== Macaca fascicularis DNM3 dynamin GTPase [A0A7N9CVS6] ==

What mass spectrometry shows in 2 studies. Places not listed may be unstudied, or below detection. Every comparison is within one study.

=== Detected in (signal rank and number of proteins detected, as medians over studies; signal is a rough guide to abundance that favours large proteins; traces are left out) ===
- cerebral cortex; rank 340 of 5300 (1 study)
- spinal cord; rank 340 of 5200 (1 study)

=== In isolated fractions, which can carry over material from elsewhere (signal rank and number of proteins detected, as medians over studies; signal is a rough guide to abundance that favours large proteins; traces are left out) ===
- cerebral cortex, synaptosomes; rank 100 of 7900 (1 study)